# MTOR (Serine/threonine-protein kinase mTOR) in Sus scrofa

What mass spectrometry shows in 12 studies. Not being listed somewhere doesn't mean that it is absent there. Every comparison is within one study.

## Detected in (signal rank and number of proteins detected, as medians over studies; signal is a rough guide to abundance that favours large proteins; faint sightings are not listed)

anterior pituitary cells  rank 650 of 6400 (1 study)
pituitary gland  rank 2100 of 6400 (1 study)
left ventricle  rank 1900 of 5000 (1 study)
left atrium  rank 1900 of 5200 (1 study)
endometrium  rank 2000 of 5100 (1 study)
right atrium  rank 2000 of 5200 (1 study)
right ventricle  rank 2100 of 5000 (1 study)
caudate nucleus  rank 2100 of 5100 (1 study)
pancreatic ductal organoids  rank 2900 of 8300 (1 study)
granulosa cells  rank 2300 of 4300 (1 study)
kidney  rank 2100 of 3300 (1 study)
pancreas  rank 3100 of 6500 (2 studies, 2700 to 3400)
lung  rank 3200 of 6100 (1 study)
cerebral cortex  rank 3000 of 4600 (1 study)
liver  rank 3700 of 5600 (1 study)